== Zea mays ZEAMMB73_Zm00001d022457 (Peroxidase) ==

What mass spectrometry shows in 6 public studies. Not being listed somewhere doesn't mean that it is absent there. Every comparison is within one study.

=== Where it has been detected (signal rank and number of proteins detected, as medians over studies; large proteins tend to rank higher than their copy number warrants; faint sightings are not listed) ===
root — #250 of 1200 (3 studies, 200 to 510)
leaf — #340 of 1600 (2 studies, 85 to 580)

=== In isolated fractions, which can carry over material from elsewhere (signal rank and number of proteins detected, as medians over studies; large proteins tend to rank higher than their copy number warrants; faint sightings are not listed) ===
root, soluble fraction — #170 of 1100 (1 study)
leaf, depleted of abundant proteins — #560 of 2100 (1 study)

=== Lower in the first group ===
PEG osmotic stress vs control in sensitive line — leaves of popcorn maize seedlings of the osmotic-sensitive inbred line 1877-3 — 74x (n=3)